**Ribosomal protein L7 like 1 (RPL7L1) in Bos taurus [A0A3Q1LLN9]**

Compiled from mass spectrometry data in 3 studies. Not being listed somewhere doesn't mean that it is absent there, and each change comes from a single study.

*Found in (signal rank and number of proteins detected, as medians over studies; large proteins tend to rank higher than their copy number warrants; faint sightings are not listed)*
myoblasts [#1200 of 4800 (1 study)]
blastocyst [#1400 of 2000 (1 study)]
granulosa cells [#2000 of 4100 (1 study)]

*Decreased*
conventional differentiation medium vs undifferentiated myoblasts in myoblast medium, in primary bovine myoblast lines derived from skeletal muscle and expanded in culture: 2.3× (n=2)